## WDR17 (WD repeat-containing protein 17) in Homo sapiens [Q8IZU2]

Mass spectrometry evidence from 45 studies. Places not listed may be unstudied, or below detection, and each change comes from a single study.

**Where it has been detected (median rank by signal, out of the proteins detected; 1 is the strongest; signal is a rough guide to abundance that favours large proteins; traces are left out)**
BE(2)-C cells	rank 280 of 7400 (1 study)
olfactory bulb	rank 940 of 3300 (1 study)
brainstem	rank 1100 of 4000 (1 study)
prefrontal cortex	rank 1800 of 8500 (1 study)
iPSC-derived macrophages	rank 2100 of 9100 (1 study)
A375 cells	rank 2400 of 8000 (3 studies, 1900 to 3000)
white matter	rank 2300 of 6900 (1 study)
NCI-H660 cells	rank 2800 of 9500 (1 study)
premotor cortex	rank 2000 of 3700 (1 study)
temporal cortex	rank 2400 of 4800 (2 studies)
hippocampus	rank 2500 of 5000 (2 studies, 2200 to 2800)
cerebral cortex	rank 2700 of 5500 (4 studies, 2500 to 3400)
MelJuSo cells	rank 3100 of 6700 (1 study)
frontal cortex	rank 2500 of 4100 (3 studies, 1800 to 2700)
HEK293T cells	rank 4000 of 9200 (2 studies, 2300 to 5700)
perirhinal cortex	rank 2900 of 4900 (1 study)
substantia nigra	rank 3000 of 5000 (2 studies, 2700 to 3300)
pelvis bone marrow	rank 3200 of 5500 (1 study)
GSC456 glioblastoma stem cells	rank 3800 of 7000 (1 study)
CA1 region of hippocampus	rank 3400 of 5300 (1 study)
entorhinal cortex	rank 3300 of 4800 (1 study)
Flp-In 293 cells	rank 4400 of 7700 (1 study)
prostate cancer cells	rank 5900 of 9600 (1 study)
KCNR cells	rank 5900 of 8700 (1 study)
MAST109 cells	rank 6100 of 8700 (1 study)
SH-SY5Y cells	rank 6400 of 9400 (3 studies, 630 to 6500)

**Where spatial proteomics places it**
nucleus	NCI-H1975 cells
cytosol	HEK293 cells

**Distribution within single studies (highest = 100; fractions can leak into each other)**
A3 cells 100, Jurkat cells 87, MOLT-4 cells 67, P12-ICHIKAWA cells 57, down to RCH-ACV cells 7

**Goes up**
Ngn2-induced neurons (18 days) vs hiPSCs — human hiPSC-derived Ngn2-induced neurons vs human hiPSCs — 7.2-fold (n=2)
day 1 vs day 0 of neuronal differentiation — H9 human embryonic stem cells differentiating into induced neurons by NGN2 induction — 1.4-fold (n=2)
day 2 vs day 0 of neuronal differentiation — H9 human embryonic stem cells differentiating into induced neurons by NGN2 induction — 1.6-fold (n=2)
day 4 vs day 0 of neuronal differentiation — H9 human embryonic stem cells differentiating into induced neurons by NGN2 induction — 1.9-fold (n=2)
day 6 vs day 0 of neuronal differentiation — H9 human embryonic stem cells differentiating into induced neurons by NGN2 induction — 2.3-fold (n=2); this study has 3 more such comparisons
day 7 of neuronal induction vs undifferentiated iPSCs — human iPSC-derived cells carrying doxycycline-inducible NGN2, cultured feeder-free — quantified only in Day 7 neurons (n=3)
day 14 of neuronal induction vs undifferentiated iPSCs — human iPSC-derived cells carrying doxycycline-inducible NGN2, cultured feeder-free — quantified only in Day 14 neurons (n=3)
large cell neuroendocrine carcinoma vs adenocarcinoma — early-stage non-small cell lung cancer tumours — 4.1-fold (n=10)
day 8 vs day 0 of neuronal induction, 2D culture — human ReNcell neural stem cells differentiated into neurons — 1.5-fold (n=2)
day 18 vs day 0 of neuronal induction, 2D culture — human ReNcell neural stem cells differentiated into neurons — 2-fold (n=2)
12 h after enzymatic dissociation vs undissociated monolayer — human induced pluripotent stem cell-derived retinal pigment epithelium monolayers — 2.5-fold (n=3)
48 h after enzymatic dissociation vs undissociated monolayer — human induced pluripotent stem cell-derived retinal pigment epithelium monolayers — 1.5-fold (n=3)

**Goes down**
cerebral amyloid angiopathy vs non-demented controls (Braak 0-3) — frontal cortex tissue homogenates from human donors — 1.7-fold (n=5)
iPSC 201B7 vs parental dermal fibroblasts — human induced pluripotent stem cells 201B7 vs human dermal fibroblasts HDF1388 in culture — quantified only in Fibroblasts (n=3)
BCL2 inhibitor (72 h) vs DMSO — human high-grade serous ovarian cancer cells — 2.7-fold (n=3)
MEK inhibitor (72 h) vs DMSO — human high-grade serous ovarian cancer cells — 2.6-fold (n=3)

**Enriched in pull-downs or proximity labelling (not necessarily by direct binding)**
APEX2-ULK1 wild type vs APEX2 alone, both tethered to mitochondria — APEX2 proximity-labelling streptavidin pull-downs from human U2OS Flp-In T-REx cells expressing mitochondria-anchored FRB-FIS1 — quantified only in ULK1 wild-type (n=3)

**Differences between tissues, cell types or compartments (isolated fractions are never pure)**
skull vs vertebra — Homo sapiens — 2.2-fold higher (n=15)